== Chlamydomonas reinhardtii CHLRE_06g290950v5 (Small ribosomal subunit protein uS7 domain-containing protein) ==

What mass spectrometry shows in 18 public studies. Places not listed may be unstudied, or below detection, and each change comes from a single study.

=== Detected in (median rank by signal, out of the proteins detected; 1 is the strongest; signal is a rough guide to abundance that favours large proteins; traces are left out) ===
* cultured cells [no. 160 of 2400 (14 studies, middle half 120 to 250)]

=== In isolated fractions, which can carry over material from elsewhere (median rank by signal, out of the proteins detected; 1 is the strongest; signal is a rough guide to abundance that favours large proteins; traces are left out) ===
* cultured cells, thylakoids [no. 200 of 2200 (1 study)]
* cultured cells, nucleus [no. 91 of 460 (1 study)]
* cultured cells, membranes [no. 210 of 1800 (1 study)]
* cultured cells, extracellular vesicles [no. 410 of 1400 (1 study)]

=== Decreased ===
* very low CO2 (24 h) vs high CO2, in wild type [Chlamydomonas reinhardtii CC-4349 cells grown photoautotrophically]: 1.7x (n=6)